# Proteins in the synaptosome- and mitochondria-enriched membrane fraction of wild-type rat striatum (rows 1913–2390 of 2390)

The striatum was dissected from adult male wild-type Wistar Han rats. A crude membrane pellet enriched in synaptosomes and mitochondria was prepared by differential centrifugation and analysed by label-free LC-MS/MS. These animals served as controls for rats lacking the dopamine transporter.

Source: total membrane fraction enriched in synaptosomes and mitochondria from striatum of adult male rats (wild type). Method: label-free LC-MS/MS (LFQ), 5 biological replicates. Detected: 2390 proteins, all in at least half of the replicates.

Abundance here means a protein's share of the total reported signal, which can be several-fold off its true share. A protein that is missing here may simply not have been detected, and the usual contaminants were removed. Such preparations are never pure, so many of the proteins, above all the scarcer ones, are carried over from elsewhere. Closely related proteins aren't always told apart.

| gene | protein name | share (ppm) |
| --- | --- | --- |
| Dhtkd1 | 2-oxoadipate dehydrogenase complex component E1 | 17 |
| Pgap1 | GPI inositol-deacylase | 17 |
| Nectin1 | Nectin-1 | 17 |
| Prepl | Prolyl endopeptidase-like | 17 |
| Micu1 | Calcium uptake protein 1, mitochondrial | 17 |
| G3bp2 | Ras GTPase-activating protein-binding protein 2 | 17 |
| Cdv3 | Protein CDV3 homolog | 17 |
| Psme1 | Proteasome activator complex subunit 1 | 17 |
| Slc4a3 | Anion exchange protein 3 | 17 |
| Pi4k2a | Phosphatidylinositol 4-kinase type 2-alpha | 17 |
| Wnk2 | non-specific serine/threonine protein kinase | 17 |
| Lypla2 | Acyl-protein thioesterase 2 | 17 |
| Tmem121b | Transmembrane protein 121B | 17 |
| Acad8 | Acyl-CoA dehydrogenase family, member 8 | 17 |
| Cnr1 | Cannabinoid receptor 1 | 17 |
| Nt5c2 | Cytosolic purine 5'-nucleotidase | 17 |
| Aimp1 | Aminoacyl tRNA synthetase complex-interacting multifunctional protein 1 | 17 |
| Csnk1g3/Csnk1g1 | Casein kinase I isoform gamma-3 | 17 |
| Wbp2 | WW domain-binding protein 2 | 17 |
| Vps13c | Vacuolar protein sorting 13 homolog C | 17 |
| Exoc7 | Exocyst complex component 7 | 17 |
| Ppp1r21 | Protein phosphatase 1 regulatory subunit 21 | 17 |
| Tanc2 | Protein TANC2 | 17 |
| Ddx19a |  | 17 |
| Pak3 | Serine/threonine-protein kinase PAK 3 | 17 |
| LOC501282 |  | 17 |
| Usp7 | Ubiquitin carboxyl-terminal hydrolase 7 | 17 |
| Sorbs2 | Sorbin and SH3 domain-containing protein 2 | 17 |
| Bckdha | 2-oxoisovalerate dehydrogenase subunit alpha, mitochondrial | 17 |
| Pgs1 | CDP-diacylglycerol--glycerol-3-phosphate 3-phosphatidyltransferase | 17 |
| Cad | Multifunctional protein CAD | 17 |
| Khsrp | Far upstream element-binding protein 2 | 17 |
| Cse1l | Exportin-2 | 17 |
| Snx1 | Sorting nexin-1 | 16 |
| Hdac11 | Histone deacetylase 11 | 16 |
| Oxsr1 | Serine/threonine-protein kinase OSR1 | 16 |
| Slc22a23 | Solute carrier family 22 member 23 | 16 |
| Gabra1 | Gamma-aminobutyric acid receptor subunit alpha-1 | 16 |
| Gmps | GMP synthase [glutamine-hydrolyzing] | 16 |
| Ccdc177 | Coiled-coil domain containing 177 | 16 |
| Lamtor2 |  | 16 |
| Timm8b | Mitochondrial import inner membrane translocase subunit Tim8 B | 16 |
| Gm2a | GM2 ganglioside activator | 16 |
| Uqcc2 | Ubiquinol-cytochrome-c reductase complex assembly factor 2 | 16 |
| Araf | Serine/threonine-protein kinase A-Raf | 16 |
| Abhd3 | Phospholipase ABHD3 | 16 |
| Ppp1r14a | Protein phosphatase 1 regulatory subunit 14A | 16 |
| Trappc4 | Trafficking protein particle complex subunit 4 | 16 |
| Eif3a | Eukaryotic translation initiation factor 3 subunit A | 16 |
| Dynlt3 | Dynein light chain Tctex-type 3 | 16 |
| Dmd | Dystrophin | 16 |
| Porcn | Protein-serine O-palmitoleoyltransferase porcupine | 16 |
| RGD1302996 | Uncharacterized protein C6orf136 homolog | 16 |
| Copb1 | Coatomer subunit beta | 16 |
| Atp2c1 | Calcium-transporting ATPase type 2C member 1 | 16 |
| C2cd5 | C2 calcium-dependent domain containing 5 | 16 |
| Ptpn9 | Tyrosine-protein phosphatase non-receptor type 9 | 16 |
| Rhot2 | Mitochondrial Rho GTPase 2 | 16 |
| Aip | AH receptor-interacting protein | 16 |
| Ccsap |  | 16 |
| Galk1 | Galactokinase | 16 |
| Sarm1 | NAD(+) hydrolase SARM1 | 16 |
| Nudt2 | Bis(5'-nucleosyl)-tetraphosphatase [asymmetrical] | 16 |
| Lars1 | Leucine--tRNA ligase, cytoplasmic | 16 |
| Tmem143 | Transmembrane protein 143 | 16 |
| Ubr4 | E3 ubiquitin-protein ligase UBR4 | 16 |
| Prkar1b | cAMP-dependent protein kinase type I-beta regulatory subunit | 16 |
| Gbe1 | 1,4-alpha-glucan branching enzyme | 15 |
| Gmppb |  | 15 |
| Lmbrd2 | LMBR1 domain containing 2 | 15 |
| Farsa | Phenylalanine--tRNA ligase alpha subunit | 15 |
| Exoc1 | Exocyst complex component 1 | 15 |
| Scpep1 | Retinoid-inducible serine carboxypeptidase | 15 |
| Pfdn6 | Prefoldin subunit 6 | 15 |
| Elmo2 | Engulfment and cell motility 2 | 15 |
| Lztfl1 | Leucine zipper transcription factor-like protein 1 | 15 |
| Tjp2 | Tight junction protein 2 | 15 |
| Sez6l2 | Seizure 6-like protein 2 | 15 |
| Ralb | Ras-related protein Ral-B | 15 |
| Plcxd3 | Phosphatidylinositol-specific phospholipase C, X domain containing 3 | 15 |
| Crtac1 | Cartilage acidic protein 1 | 15 |
| Ubap2l |  | 15 |
| Eml1 | Echinoderm microtubule-associated protein-like 1 | 15 |
| Ablim1 | Actin-binding LIM protein 1 | 15 |
| Yars2 | Tyrosine--tRNA ligase, mitochondrial | 15 |
| Kiaa1549 | KIAA1549 homolog | 15 |
| Arhgap21 | Rho GTPase-activating protein 21 | 15 |
| Slc25a25 | Mitochondrial adenyl nucleotide antiporter SLC25A25 | 15 |
| Trpv2 | Transient receptor potential cation channel subfamily V member 2 | 15 |
| Rmdn3 | Regulator of microtubule dynamics protein 3 | 15 |
| Nampt | Nicotinamide phosphoribosyltransferase | 15 |
| Dgkz | Diacylglycerol kinase zeta | 15 |
| Lysmd1 | LysM and putative peptidoglycan-binding domain-containing protein 1 | 15 |
| Robo2 | Roundabout guidance receptor 2 | 15 |
| Pip4p2 | Type 2 phosphatidylinositol 4,5-bisphosphate 4-phosphatase | 15 |
| Mapk8ip3 | C-Jun-amino-terminal kinase-interacting protein 3 | 15 |
| Agps | Alkyldihydroxyacetonephosphate synthase, peroxisomal | 15 |
| Uba3 | NEDD8-activating enzyme E1 catalytic subunit | 15 |
| Plcd1 | 1-phosphatidylinositol 4,5-bisphosphate phosphodiesterase delta-1 | 15 |
| Syt17 | Synaptotagmin-17 | 15 |
| Rdh11 | NADP-retinol dehydrogenase | 15 |
| Daam1 | Dishevelled associated activator of morphogenesis 1 | 15 |
| Nt5c3a | 5-nucleotidase | 15 |
| Ahnak | AHNAK nucleoprotein | 15 |
| Arhgap35 | Rho GTPase-activating protein 35 | 15 |
| Tom1 | Target of myb1 homolog (Chicken) | 15 |
| Elfn2 | Extracellular leucine-rich repeat and fibronectin type III domain containing 2 | 15 |
| Wdr54 | WD repeat domain 54 | 15 |
| Hnrnph2 | Heterogeneous nuclear ribonucleoprotein H2 | 14 |
| Pyroxd2 | Pyridine nucleotide-disulfide oxidoreductase domain-containing protein 2 | 14 |
| Jup | Junction plakoglobin | 14 |
| Cacna1b | Voltage-dependent N-type calcium channel subunit alpha-1B | 14 |
| Apeh | Acylamino-acid-releasing enzyme | 14 |
| Psd | PH and SEC7 domain-containing protein 1 | 14 |
| Tstd3 | Thiosulfate sulfurtransferase like domain containing 3 | 14 |
| Mrps27 | Small ribosomal subunit protein mS27 | 14 |
| Vac14 | Protein VAC14 homolog | 14 |
| Tmx4 | Thioredoxin-related transmembrane protein 4 | 14 |
| Clvs1 | Clavesin-1 | 14 |
| Mavs | Mitochondrial antiviral-signaling protein | 14 |
| Camsap2 | Calmodulin-regulated spectrin-associated protein 2 | 14 |
| Timm10 | Mitochondrial import inner membrane translocase subunit Tim10 | 14 |
| Atcay | Caytaxin | 14 |
| Pon2 | Serum paraoxonase/arylesterase 2 | 14 |
| Slc25a23 | Mitochondrial adenyl nucleotide antiporter SLC25A23 | 14 |
| Selenbp1 | Methanethiol oxidase | 14 |
| Iba57 | Iron-sulfur cluster assembly factor IBA57, mitochondrial | 14 |
| Pls1 | Plastin 1 | 14 |
| Txndc5 | Thioredoxin domain-containing protein 5 | 14 |
| Vps28 | Vacuolar protein sorting-associated protein 28 homolog | 14 |
| Arfgef2 | Brefeldin A-inhibited guanine nucleotide-exchange protein 2 | 14 |
| Cadps |  | 14 |
| Ak5 | Adenylate kinase isoenzyme 5 | 14 |
| Stk32c | Serine/threonine-protein kinase 32C | 14 |
| Emc1 | ER membrane protein complex subunit 1 | 14 |
| Ilf2 | Interleukin enhancer-binding factor 2 | 14 |
| Flad1 |  | 14 |
| Ttc1 | Tetratricopeptide repeat protein 1 | 14 |
| Vps37c | VPS37C subunit of ESCRT-I | 14 |
| Dnajc13 | DnaJ heat shock protein family (Hsp40) member C13 | 14 |
| Cars1 | Cysteine--tRNA ligase, cytoplasmic | 14 |
| Hyi | Hydroxypyruvate isomerase | 14 |
| Rabggtb | Geranylgeranyl transferase type-2 subunit beta | 14 |
| Ampd2 | AMP deaminase 2 | 14 |
| Chmp5 | Charged multivesicular body protein 5 | 14 |
| Akap7 | A-kinase anchor protein 7 isoforms delta and gamma | 14 |
| Ptgfrn | Prostaglandin F2 receptor negative regulator | 14 |
| Slc27a4 | Arachidonate--CoA ligase | 14 |
| Nae1 | NEDD8-activating enzyme E1 regulatory subunit | 14 |
| Srsf1 | Serine/arginine-rich splicing factor 1 | 13 |
| Fxn | Frataxin, mitochondrial | 13 |
| Abhd14b | Putative protein-lysine deacylase ABHD14B | 13 |
| Rasa1 | Ras GTPase-activating protein 1 | 13 |
| Trappc10 | Trafficking protein particle complex subunit 10 | 13 |
| Lynx1 | Ly-6/neurotoxin-like protein 1 | 13 |
| Tdrkh | Tudor and KH domain containing | 13 |
| Anln | Anillin | 13 |
| Mtmr2 | Phosphatidylinositol-3,5-bisphosphate 3-phosphatase MTMR2 | 13 |
| Carm1 | Translocase of inner mitochondrial membrane 29 | 13 |
| Txndc12 | Thioredoxin domain-containing protein 12 | 13 |
| Acyp2 | Acylphosphatase-2 | 13 |
| Ehd4 | EH-domain containing 4 | 13 |
| Plscr3 | Phospholipid scramblase 3 | 13 |
| Pde1a | Phosphodiesterase | 13 |
| Dab2ip | Disabled homolog 2-interacting protein | 13 |
| Dnajb2 | LOC689593 protein | 13 |
| Otud6b | ubiquitinyl hydrolase 1 | 13 |
| Atp13a1 | Endoplasmic reticulum transmembrane helix translocase | 13 |
| Fam131b | Protein FAM131B | 13 |
| Tmem132a | Transmembrane protein 132A | 13 |
| Kcna6 | Potassium voltage-gated channel subfamily A member 6 | 13 |
| Ptprn | Receptor-type tyrosine-protein phosphatase-like N | 13 |
| Vps13a | Vacuolar protein sorting 13 homolog A | 13 |
| Paip1 | Poly(A) binding protein interacting protein 1 | 13 |
| Ap1s1 |  | 13 |
| Rptor | Regulatory associated protein of MTOR, complex 1 | 13 |
| Braf | non-specific serine/threonine protein kinase | 13 |
| Tmx2 | Thioredoxin-related transmembrane protein 2 | 13 |
| Cryz | Quinone oxidoreductase | 13 |
| Pam | Peptidylglycine alpha-amidating monooxygenase | 13 |
| Hp | Haptoglobin | 13 |
| Eif4g1 | Eukaryotic translation initiation factor 4 gamma 1 | 13 |
| Stx16 | Syntaxin 16 | 13 |
| Fam177a1 |  | 13 |
| Cpt1a | Carnitine O-palmitoyltransferase 1, liver isoform | 13 |
| Ampd3 | AMP deaminase 3 | 12 |
| Nova2 | NOVA alternative splicing regulator 2 | 12 |
| Rundc3a | RUN domain-containing protein 3A | 12 |
| Dhrs4 | Dehydrogenase/reductase SDR family member 4 | 12 |
| A1i3/Mug2 | Alpha-1-inhibitor 3 | 12 |
| Mogs | Mannosyl-oligosaccharide glucosidase | 12 |
| Slc25a42 | Mitochondrial coenzyme A transporter SLC25A42 | 12 |
| Epdr1 | Mammalian ependymin-related protein 1 | 12 |
| Eif3c | Eukaryotic translation initiation factor 3 subunit C | 12 |
| Rrbp1 | Ribosome-binding protein 1 | 12 |
| Igbp1 | Immunoglobulin-binding protein 1 | 12 |
| Itgam | Integrin subunit alpha D | 12 |
| Acaca | Acetyl-CoA carboxylase 1 | 12 |
| Rmnd1 | Required for meiotic nuclear division 1 homolog | 12 |
| Sec13 | Protein SEC13 homolog | 12 |
| Tars2 | Threonine--tRNA ligase, mitochondrial | 12 |
| Grm1 | Metabotropic glutamate receptor 1 | 12 |
| Fth1 | Ferritin heavy chain | 12 |
| Asap1 | Arf-GAP with SH3 domain, ANK repeat and PH domain-containing protein 1 | 12 |
| Nenf | Neudesin | 12 |
| Mia3 | MIA SH3 domain ER export factor 3 | 12 |
| Ptbp2 | Polypyrimidine tract-binding protein 2 | 12 |
| Eif1 | Eukaryotic translation initiation factor 1 | 12 |
| Cat | Catalase | 12 |
| Sec24b | SEC24 homolog B, COPII coat complex component | 12 |
| Znrd2 | Zinc ribbon domain containing 2 | 12 |
| Gpc4 | Glypican 4 | 11 |
| Wdr77 | Methylosome protein WDR77 | 11 |
| Entpd3 | Ectonucleoside triphosphate diphosphohydrolase 3 | 11 |
| Pdap1 | 28 kDa heat- and acid-stable phosphoprotein | 11 |
| Magi2 | Membrane-associated guanylate kinase, WW and PDZ domain-containing protein 2 | 11 |
| Rgs14 | Regulator of G-protein signaling 14 | 11 |
| Ralgapa1 | Ral GTPase-activating protein subunit alpha-1 | 11 |
| Timm10b | Mitochondrial import inner membrane translocase subunit Tim10 B | 11 |
| Diablo | Diablo IAP-binding mitochondrial protein | 11 |
| Lcmt1 | Leucine carboxyl methyltransferase 1 | 11 |
| Plxnb2 | Plexin B2 | 11 |
| Bles03 | UPF0696 protein C11orf68 homolog | 11 |
| Arsa | Arylsulfatase A | 11 |
| Tnpo2 | Transportin 2 | 11 |
| Ndufaf2 | NADH:ubiquinone oxidoreductase complex assembly factor 2 | 11 |
| Ufd1 | Ubiquitin recognition factor in ER-associated degradation protein 1 | 11 |
| Ilvbl | 2-hydroxyacyl-CoA lyase 2 | 11 |
| Ncstn | Nicastrin | 11 |
| Fam98b | Family with sequence similarity 98, member B | 11 |
| Rab11fip2 | Rab11 family-interacting protein 2 | 11 |
| Itga6 | Integrin subunit alpha 6 | 11 |
| Hnrnpa0 | Heterogeneous nuclear ribonucleoprotein A0 | 11 |
| Tbcd | Tubulin-specific chaperone D | 11 |
| Tsc22d1 | TSC22 domain family protein 1 | 11 |
| Hp1bp3 | Heterochromatin protein 1-binding protein 3 | 11 |
| Atg7 | Ubiquitin-like modifier-activating enzyme ATG7 | 11 |
| Csnk1d | Casein kinase I isoform delta | 11 |
| Ccdc22 | Coiled-coil domain-containing protein 22 | 11 |
| Pcsk2 | Neuroendocrine convertase 2 | 11 |
| Clcn3 | H(+)/Cl(-) exchange transporter 3 | 10 |
| Letmd1 | LETM1 domain containing 1 | 10 |
| Vwa8 | von Willebrand factor A domain-containing protein 8 | 10 |
| Syt3 | Synaptotagmin-3 | 10 |
| Gapvd1 | GTPase activating protein and VPS9 domains 1 | 10 |
| Sirt3 | NAD-dependent protein deacetylase | 10 |
| Atxn10 | Ataxin-10 | 10 |
| Akap1 | A-kinase anchor protein 1, mitochondrial | 10 |
| Rab33b | small monomeric GTPase | 10 |
| Cacna1a | Voltage-dependent P/Q-type calcium channel subunit alpha-1A | 10 |
| Ndufaf4 | NADH dehydrogenase [ubiquinone] 1 alpha subcomplex assembly factor 4 | 10 |
| Rgs8 | Regulator of G-protein signaling 8 | 10 |
| Agt | Angiotensinogen | 10 |
| Copg2 | Coatomer subunit gamma-2 | 10 |
| Bola1 | BolA-like protein 1 | 10 |
| Carmil2 | Capping protein regulator and myosin 1 linker 2 | 10 |
| Ephx1 | Epoxide hydrolase 1 | 9.9 |
| Afdn | Afadin | 9.9 |
| Kit | Tyrosine-protein kinase receptor | 9.9 |
| Chn1 | N-chimaerin | 9.9 |
| Dlgap1 | Disks large-associated protein 1 | 9.9 |
| Drg2 | Developmentally regulated GTP binding protein 2 | 9.8 |
| Ncln | BOS complex subunit NCLN | 9.8 |
| Crtc1 | CREB-regulated transcription coactivator 1 | 9.8 |
| Gfer | FAD-linked sulfhydryl oxidase ALR | 9.8 |
| Asic1 | Acid-sensing ion channel 1 | 9.8 |
| Tbc1d17 |  | 9.8 |
| Sorcs2 | Sortilin-related VPS10 domain containing receptor 2 | 9.8 |
| Man2c1 | Alpha-mannosidase 2C1 | 9.7 |
| Ppp6c | Serine/threonine-protein phosphatase 6 catalytic subunit | 9.7 |
| Etf1 | Eukaryotic peptide chain release factor subunit 1 | 9.7 |
| Appl2 | DCC-interacting protein 13-beta | 9.7 |
| Acsl4 | Long-chain-fatty-acid--CoA ligase 4 | 9.7 |
| Rgs17 | Regulator of G-protein signaling 17 | 9.7 |
| Plcg1 | 1-phosphatidylinositol 4,5-bisphosphate phosphodiesterase gamma-1 | 9.6 |
| Arhgap26 | Rho GTPase-activating protein 26 | 9.6 |
| Emd | Emerin | 9.6 |
| Nedd4 | E3 ubiquitin-protein ligase NEDD4 | 9.6 |
| Cfap418 | Cilia- and flagella-associated protein 418 | 9.6 |
| Uso1 | General vesicular transport factor p115 | 9.5 |
| Abcb6 | ATP-binding cassette sub-family B member 6 | 9.4 |
| Ssbp1 | Single-stranded DNA-binding protein, mitochondrial | 9.4 |
| Wipi2 | WD repeat domain phosphoinositide-interacting protein 2 | 9.4 |
| Tecpr1 | Tectonin beta-propeller repeat-containing protein 1 | 9.4 |
| Sacs | Sacsin | 9.4 |
| Arfgef3 | ARFGEF family member 3 | 9.4 |
| Rabgap1 | RAB GTPase activating protein 1 | 9.4 |
| Hnrnpr | Heterogeneous nuclear ribonucleoprotein Q | 9.3 |
| Ube3c | Ubiquitin-protein ligase E3C | 9.3 |
| Prpf19 | Pre-mRNA-processing factor 19 | 9.3 |
| Prr36 | Proline rich 36 | 9.3 |
| Arhgap23 | Rho GTPase activating protein 23 | 9.3 |
| Ppp1r13b | Protein phosphatase 1, regulatory subunit 13B | 9.2 |
| Pigs | GPI-anchor transamidase component PIGS | 9.1 |
| Arhgdib |  | 9.1 |
| Elp1 | Elongator complex protein 1 | 9.1 |
| Kyat1 | Kynurenine--oxoglutarate transaminase 1 | 9 |
| Emc8 | ER membrane protein complex subunit 8 | 9 |
| Prr7 | Proline-rich protein 7 | 9 |
| Eif3b | Eukaryotic translation initiation factor 3 subunit B | 9 |
| Kars1 | Lysine--tRNA ligase | 8.9 |
| Dmac2l | ATP synthase subunit s, mitochondrial | 8.9 |
| Ppp6r2 | Protein phosphatase 6, regulatory subunit 2 | 8.8 |
| Sdsl | Serine dehydratase-like | 8.7 |
| Tcea1 | Transcription elongation factor A protein 1 | 8.7 |
| Trim28 | Transcription intermediary factor 1-beta | 8.7 |
| Pitrm1 | Pitrilysin metalloproteinase 1 | 8.6 |
| Frrs1l | DOMON domain-containing protein FRRS1L | 8.6 |
| Ndufaf7 | Protein arginine methyltransferase NDUFAF7, mitochondrial | 8.5 |
| Mtmr7 | Myotubularin related protein 7 | 8.5 |
| Mtfp1 |  | 8.5 |
| Ttc19 | Tetratricopeptide repeat protein 19, mitochondrial | 8.5 |
| Tusc2 | Tumor suppressor 2, mitochondrial calcium regulator | 8.5 |
| Inpp5j | Phosphatidylinositol 4,5-bisphosphate 5-phosphatase A | 8.4 |
| Ttc9b | Tetratricopeptide repeat domain 9B | 8.4 |
| Gga1 | Golgi associated, gamma adaptin ear containing, ARF binding protein 1 | 8.4 |
| Ttc9 | Tetratricopeptide repeat domain 9 | 8.4 |
| Atox1 | Copper transport protein ATOX1 | 8.3 |
| Mrps30 | Mitochondrial ribosomal protein S30 | 8.3 |
| Armc8 | Armadillo repeat-containing protein 8 | 8.2 |
| Plch2 | Phosphoinositide phospholipase C | 8.2 |
| Grk2/Grk3 | Beta-adrenergic receptor kinase 1 | 8.2 |
| Arhgap5 | Rho GTPase-activating protein 5 | 8.1 |
| Syt11 | Synaptotagmin-11 | 8.1 |
| Ccdc136 | Coiled-coil domain containing 136 | 8.1 |
| Atp8a2 | Phospholipid-transporting ATPase | 8.1 |
| Rragc | Ras-related GTP-binding protein | 8.1 |
| Prxl2b | Prostamide/prostaglandin F synthase | 8 |
| Ufl1 | E3 UFM1-protein ligase 1 | 8 |
| Atg9a | Autophagy-related protein 9A | 8 |
| Fam120c | Family with sequence similarity 120 member C | 8 |
| Asmtl | Acetylserotonin O-methyltransferase-like | 7.9 |
| Pik3r4 | Phosphoinositide 3-kinase regulatory subunit 4 | 7.9 |
| Shroom2 | Protein Shroom2 | 7.9 |
| Ptcd3 | Small ribosomal subunit protein mS39 | 7.8 |
| Nmt1 | Glycylpeptide N-tetradecanoyltransferase 1 | 7.8 |
| Tiam2 | TIAM Rac1 associated GEF 2 | 7.8 |
| Setd7 | Histone-lysine N-methyltransferase SETD7 | 7.8 |
| Dgkq | Diacylglycerol kinase theta | 7.8 |
| Hba-a3 | Hemoglobin alpha, adult chain 3 | 7.7 |
| Adprh | ADP-ribosylhydrolase ARH1 | 7.7 |
| C9h2orf72 | Similar to human chromosome 2 open reading frame 72 | 7.7 |
| Babam1 | BRISC and BRCA1-A complex member 1 | 7.6 |
| Clpb | Mitochondrial disaggregase | 7.6 |
| Synrg | Synergin gamma | 7.6 |
| Enah | Protein enabled homolog | 7.6 |
| Get4 | Sad1 and UNC84 domain containing 1 | 7.6 |
| Renbp | N-acylglucosamine 2-epimerase | 7.5 |
| Vps11 | Vacuolar protein sorting-associated protein 11 homolog | 7.5 |
| Kalrn | Kalirin | 7.4 |
| Wdr11 | WD repeat domain 11 | 7.4 |
| Plaa | Phospholipase A-2-activating protein | 7.4 |
| Mrpl41 | Large ribosomal subunit protein mL41 | 7.4 |
| Ppm1f | Protein phosphatase 1F | 7.4 |
| Dhodh | Dihydroorotate dehydrogenase (quinone), mitochondrial | 7.3 |
| Agfg2 | ArfGAP with FG repeats 2 | 7.3 |
| Slc25a36 | Solute carrier family 25 member 36 | 7.3 |
| Kcnj4 | Inward rectifier potassium channel 4 | 7.3 |
| Hmgcl | Hydroxymethylglutaryl-CoA lyase, mitochondrial | 7.2 |
| Snx6 | Sorting nexin | 7.2 |
| Hbs1l | HBS1-like protein | 7.2 |
| Chat | Choline O-acetyltransferase | 7.2 |
| Cul2 | Cullin 2 | 7.2 |
| Fam98a | Protein FAM98A | 7.1 |
| Rps6ka5 | non-specific serine/threonine protein kinase | 7.1 |
| Api5 | Apoptosis inhibitor 5 | 7.1 |
| Ajm1 | Apical junction component 1 homolog | 7.1 |
| Nmral1 | NmrA-like family domain-containing protein 1 | 7 |
| Epn2 | Epsin-2 | 7 |
| Pdzd8 | PDZ domain-containing protein 8 | 7 |
| Tenm4 | Teneurin transmembrane protein 4 | 7 |
| Wnk1 | Serine/threonine-protein kinase WNK1 | 7 |
| Pgbd5 | PiggyBac transposable element derived 5 | 6.9 |
| Tbcc | Tubulin folding cofactor C | 6.9 |
| Hcn1 | Potassium/sodium hyperpolarization-activated cyclic nucleotide-gated channel 1 | 6.9 |
| Gria4 | Glutamate receptor | 6.9 |
| Psmf1 | Proteasome inhibitor PI31 subunit | 6.9 |
| Gamt | Guanidinoacetate N-methyltransferase | 6.9 |
| Fry | FRY microtubule binding protein | 6.7 |
| Psmd9 | 26S proteasome non-ATPase regulatory subunit 9 | 6.7 |
| Stim1 | Stromal interaction molecule 1 | 6.6 |
| Gde1 | Glycerophosphodiester phosphodiesterase 1 | 6.5 |
| Lrrc40 | Leucine rich repeat containing 40 | 6.5 |
| Fmnl1 | Formin-like 1 | 6.5 |
| Arvcf | Splicing regulator ARVCF | 6.5 |
| Pnkd | PNKD metallo-beta-lactamase domain containing | 6.4 |
| Mical3 | F-actin monooxygenase | 6.4 |
| Hnrnph3 | Heterogeneous nuclear ribonucleoprotein H3 | 6.3 |
| Stard10 | StAR-related lipid transfer domain containing 10 | 6.3 |
| Nploc4 | Nuclear protein localization protein 4 homolog | 6.3 |
| Arhgap39 | Rho GTPase-activating protein 39 | 6.3 |
| Trappc2l | Trafficking protein particle complex subunit 2-like protein | 6.2 |
| Thnsl1 | Threonine synthase-like 1 | 6.2 |
| Nol3 | Nucleolar protein 3 | 6.2 |
| Cmbl | Carboxymethylenebutenolidase homolog | 6.1 |
| Eif3l | Eukaryotic translation initiation factor 3 subunit L | 6.1 |
| Arcn1 | Coatomer subunit delta | 6.1 |
| Snap23 | Synaptosomal-associated protein 23 | 6.1 |
| Mrpl44 |  | 6.1 |
| Mcat | Malonyl-CoA-acyl carrier protein transacylase | 6 |
| Aplp2 | Amyloid beta precursor like protein 2 | 6 |
| Itsn2 | Intersectin 2 | 6 |
| Commd10 | COMM domain containing 10 | 5.9 |
| Grid1 | Glutamate receptor ionotropic, delta-1 | 5.9 |
| Q642A4 | UPF0598 protein C8orf82 homolog | 5.9 |
| Ralgapb | Ral GTPase activating protein non-catalytic subunit beta | 5.9 |
| Hsd17b11 | Estradiol 17-beta-dehydrogenase 11 | 5.8 |
| Mrpl11 | Large ribosomal subunit protein uL11m | 5.8 |
| Mvb12b | Multivesicular body subunit 12B | 5.8 |
| Qng1 | Queuosine 5'-phosphate N-glycosylase/hydrolase | 5.6 |
| Hexa | Beta-hexosaminidase subunit alpha | 5.6 |
| Sh2b1 | SH2B adapter protein 1 | 5.6 |
| Cacnb2 | Voltage-dependent L-type calcium channel subunit beta-2 | 5.5 |
| Phkb | Phosphorylase b kinase regulatory subunit | 5.5 |
| Adcy1 | Adenylate cyclase type 1 | 5.5 |
| Stxbp3 | Syntaxin binding protein 3 | 5.4 |
| Hspa13 | Heat shock 70 kDa protein 13 | 5.4 |
| Tmem163 | Transmembrane protein 163 | 5.4 |
| Fam171a1 | Family with sequence similarity 171, member A1 | 5.4 |
| Dcaf7 |  | 5.2 |
| Adgrl2 | Adhesion G protein-coupled receptor L2 | 5.2 |
| Cast | Calpastatin | 5.2 |
| Eefsec | Eukaryotic elongation factor, selenocysteine-tRNA-specific | 5.1 |
| Slc12a6 | Solute carrier family 12, member 6 | 5.1 |
| Ptbp1 | Polypyrimidine tract-binding protein 1 | 5 |
| Dcc | Netrin receptor DCC | 4.9 |
| Ric8a | Chaperone Ric-8A | 4.9 |
| Rasd2 | GTP-binding protein Rhes | 4.9 |
| Emc3 | ER membrane protein complex subunit 3 | 4.9 |
| Fbxo7 | F-box only protein 7 | 4.9 |
| Adgrb1 | Adhesion G protein-coupled receptor B1 | 4.9 |
| Mrpl37 | Large ribosomal subunit protein mL37 | 4.9 |
| Pter | N-acetyltaurine hydrolase | 4.8 |
| Snrpd3 | Small nuclear ribonucleoprotein Sm D3 | 4.8 |
| Elp3 | Elongator complex protein 3 | 4.7 |
| Borcs6 | BLOC-1-related complex subunit 6 | 4.7 |
| Ston2 | Stonin-2 | 4.7 |
| Iqsec3 | IQ motif and SEC7 domain-containing protein 3 | 4.7 |
| Ankrd28 | Ankyrin repeat domain 28 | 4.6 |
| Neo1 | Neogenin | 4.6 |
| Uba2 | SUMO-activating enzyme subunit 2 | 4.6 |
| Pank4 | 4'-phosphopantetheine phosphatase | 4.5 |
| Igsf1 | Immunoglobulin superfamily member 1 | 4.5 |
| Zw10 | Centromere/kinetochore protein zw10 homolog | 4.4 |
| Slc18a3 | Vesicular acetylcholine transporter | 4.4 |
| Fbxo3 | F-box only protein 3 | 4.4 |
| Atg2b | Autophagy related 2B | 4.4 |
| Pir | Pirin | 4.3 |
| Fubp1 | Far upstream element-binding protein 1 | 4.3 |
| Eml4 | Echinoderm microtubule-associated protein-like 4 | 4.3 |
| Kpna3 | Importin subunit alpha | 4.2 |
| Spcs2 | Signal peptidase complex subunit 2 | 4.2 |
| Erap1 | Endoplasmic reticulum aminopeptidase 1 | 4.1 |
| Apip | Methylthioribulose-1-phosphate dehydratase | 4.1 |
| Kifbp | KIF-binding protein | 4.1 |
| Fmr1 | Fragile X messenger ribonucleoprotein 1 | 4.1 |
| Tpbg | Trophoblast glycoprotein | 4 |
| Usp32 | Ubiquitin carboxyl-terminal hydrolase | 4 |
| Cnnm3 | Metal transporter | 4 |
| Trappc9 | Trafficking protein particle complex subunit 9 | 3.9 |
| Ube4b | Ubiquitin conjugation factor E4 | 3.8 |
| Mpv17 | Mitochondrial inner membrane protein Mpv17 | 3.8 |
| Stk38l | non-specific serine/threonine protein kinase | 3.8 |
| Pip5k1a | Phosphatidylinositol 4-phosphate 5-kinase type-1 alpha | 3.7 |
| Usp11 | Ubiquitin carboxyl-terminal hydrolase 11 | 3.5 |
| Cep170 | Centrosomal protein of 170 kDa | 3.5 |
| Zdhhc5 | Palmitoyltransferase ZDHHC5 | 3.5 |
| Abcb9 | ABC-type oligopeptide transporter ABCB9 | 3.4 |
| Tac3 | Tachykinin-3 | 3.4 |
| Cnot1 | CCR4-NOT transcription complex, subunit 1 | 3.3 |
| Cyp4x1 | Cytochrome P450 4X1 | 3.1 |
| Hdac6 | Protein deacetylase HDAC6 | 2.9 |
| Cyb5r2 | NADH-cytochrome b5 reductase 2 | 2.9 |
| Neto2 | Neuropilin and tolloid-like protein 2 | 2.3 |
| Flii | Protein flightless-1 homolog | 2.3 |
| Grsf1 | G-rich sequence factor 1 | 2.2 |
| Jph4 | Junctophilin-4 | 2.1 |
| Trip12 | E3 ubiquitin-protein ligase TRIP12 | 2.1 |